## Urinary fatty acids and eicosanoids in human cirrhosis compared with normal liver histology

Adults undergoing surgery had liver biopsies that were classified as normal or as a stage of nonalcoholic fatty liver disease, which ranges from simple steatosis through steatohepatitis to cirrhosis. Urine was taken from their Foley catheters. Free fatty acids and eicosanoids were measured by targeted mass spectrometry, and patients with cirrhosis were compared with those whose liver was normal.

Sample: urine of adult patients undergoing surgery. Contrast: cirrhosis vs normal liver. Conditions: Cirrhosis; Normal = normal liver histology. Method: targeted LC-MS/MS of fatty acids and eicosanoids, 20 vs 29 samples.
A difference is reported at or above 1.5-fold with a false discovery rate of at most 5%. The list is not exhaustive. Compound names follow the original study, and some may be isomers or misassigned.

Of 40 compounds compared, 3 were higher and none lower in “Cirrhosis” than in “Normal”.

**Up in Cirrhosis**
molecule,factor
"9,10-DiHOME",27x
LTE4,6.2x
"12,13-DiHOME",5.9x

The rows that rise include the linoleic acid diols 9,10- and 12,13-DiHOME, which soluble epoxide hydrolase makes from linoleate epoxides, and leukotriene E4, the stable urinary end product of cysteinyl leukotrienes. The liver normally takes up and clears cysteinyl leukotrienes, so poorer hepatic clearance may contribute to the rise. Values are concentrations per volume of catheter urine, not corrected for dilution, and cirrhotic patients may also differ in medication, kidney function and type of surgery.